Title: Mus musculus C1ra (Complement C1r-A subcomponent)

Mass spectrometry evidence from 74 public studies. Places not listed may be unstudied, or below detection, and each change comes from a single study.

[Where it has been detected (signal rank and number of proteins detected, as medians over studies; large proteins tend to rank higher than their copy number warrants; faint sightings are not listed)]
- blood serum — no. 120 of 600 (4 studies, 46 to 200)
- ascites — no. 210 of 1500 (2 studies, 170 to 260)
- blood plasma — no. 160 of 470 (16 studies, middle half 130 to 180)
- afferent mesenteric lymph — no. 180 of 330 (1 study)
- blood plasma (Mus musculus with Candida albicans) — no. 240 of 450 (1 study)
- bloodstream-form parasites (Trypanosoma brucei brucei with Mus musculus) — no. 930 of 5300 (1 study)
- cerebrospinal fluid — no. 670 of 1900 (3 studies, 480 to 740)
- bronchoalveolar lavage fluid — no. 770 of 1900 (2 studies, 370 to 1200)
- liver — no. 3100 of 6000 (13 studies, middle half 2900 to 4500)
- adipose tissue — no. 3300 of 6500 (1 study)
- blood myeloid cells — no. 3100 of 6000 (1 study)
- subcutaneous white adipose tissue — no. 3400 of 6100 (3 studies, 3000 to 3400)
- kidney glomerulus — no. 4100 of 8800 (1 study)
- glomerulus — no. 3500 of 6300 (3 studies, 2100 to 3700)
- subcutaneous adipose tissue — no. 3500 of 6200 (2 studies, 1800 to 5300)
- thoracic aorta — no. 4100 of 7900 (1 study)
- heart left ventricle — no. 3300 of 5100 (1 study)
- gonadal adipose tissue — no. 3800 of 6400 (1 study)
- visceral adipose tissue — no. 3800 of 6300 (2 studies, 2200 to 5400)
- lung — no. 5400 of 9400 (2 studies)
- ML-1 cells — no. 5000 of 7100 (1 study)
- kidney — no. 6100 of 11000 (1 study)
- colon — no. 5900 of 8800 (3 studies, 5000 to 6200)
- brain — no. 7100 of 11000 (1 study)

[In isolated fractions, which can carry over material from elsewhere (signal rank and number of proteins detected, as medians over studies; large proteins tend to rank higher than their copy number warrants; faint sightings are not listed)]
- 3T3-J2 fibroblasts, culture medium — no. 100 of 1100 (1 study)
- Renca cells, extracellular vesicles — no. 100 of 840 (1 study)
- blood serum, depleted of abundant proteins — no. 120 of 480 (2 studies, 53 to 190)
- primary hepatocytes, culture medium — no. 390 of 2900 (1 study)
- blood serum, VLDL — no. 230 of 960 (1 study)
- cancer-associated fibroblasts, culture medium — no. 840 of 3400 (1 study)
- brain endothelial cells, extracellular vesicles — no. 1100 of 4900 (1 study)

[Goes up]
- 4 weeks vs 1 week of age — brain of C57BL/6J mice — 3.2-fold (n=9)
- LPS (48 h) vs unchallenged, wild type mice — bronchoalveolar lavage fluid of mice — 2.6-fold
- LPS (48 h) vs unchallenged, mannose receptor knockout mice — bronchoalveolar lavage fluid of mice — 3.1-fold
- T-cadherin siRNA vs control siRNA — C2C12 mouse myotubes — 2.2-fold (n=4)
- nephrin immunization vs PBS control — isolated glomeruli from kidneys of mice — 1.9-fold (n=6)
- 4 weeks vs 1 week of age — kidney of C57BL/6J mice — 2.7-fold (n=10)
- sepsis-associated acute kidney injury vs sepsis without kidney injury, both 24 h after LPS — kidney of adult male C57BL/6 mice — 1.9-fold (n=6)
- anti-THSD7A IgG vs control IgG, in wild-type mice — isolated glomeruli of mice — 2.7-fold (n=7)
- advanced NASH (fibrotic) vs normal — liver of mice — 1.5-fold (n=8)
- hepatocyte-specific Atg7 knockout vs control — cytoplasmic fraction of livers from 3-month-old C57BL/6 mice — 2.6-fold
- hepatocyte Atg7 knockout with p62 S351A vs control — cytoplasmic fraction of livers from 3-month-old C57BL/6 mice — 3.3-fold
- cerulein-induced acute pancreatitis vs sham — pancreas of mice — 1.8-fold (n=6)
- Pkp2 conditional knockout vs control — right ventricle of mice — 1.4-fold (n=5)
- 4 weeks vs 1 week of age — spleen of C57BL/6J mice — 2.1-fold (n=10)

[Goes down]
- malaria-associated ARDS at 9 days post-infection vs uninfected control — TCA/acetone-precipitated serum of adult male DBA/2 mice — 2.7-fold (n=4)
- 1 µM angiotensin II vs control — small extracellular vesicles from mouse brain endothelial cells — 1.9-fold (n=3)
- medium from Atg7 knockout adipocytes vs medium from wild type adipocytes, both on high-fat diet — medium conditioned for 24 h by gonadal white adipose tissue adipocytes from high-fat-diet-fed mice — 3.4-fold (n=4)
- liver-specific Lonp1 knockout vs wild type — liver of mice — 1.8-fold (n=3)
- low arginine vs normal arginine medium, both with DMSO — mouse MBEC4 brain microvascular endothelial cells — quantified only in DMSO control (n=3)
- cold (5 °C) vs thermoneutral (30 °C), 3 weeks — subcutaneous white adipose tissue of male C57BL/6J mice — 1.5-fold (n=5)